== NP_001090944.2 (NADH dehydrogenase) in Sus scrofa ==

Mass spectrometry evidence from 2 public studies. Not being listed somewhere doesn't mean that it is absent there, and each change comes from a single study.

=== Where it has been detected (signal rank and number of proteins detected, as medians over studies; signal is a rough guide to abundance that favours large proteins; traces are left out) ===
heart  rank 210 of 1300 (2 studies, 170 to 240)
skeletal muscle (thigh)  rank 470 of 1700 (1 study)
skeletal muscle (upper arm)  rank 490 of 1600 (1 study)
skeletal muscle  rank 530 of 1800 (2 studies, 460 to 600)
biceps femoris muscle  rank 430 of 910 (1 study)
triceps brachii muscle  rank 450 of 950 (1 study)

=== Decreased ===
DMD exon 52 deletion vs wild type, younger than 1 week [skeletal muscle of domestic pigs]: 1.6-fold (n=4)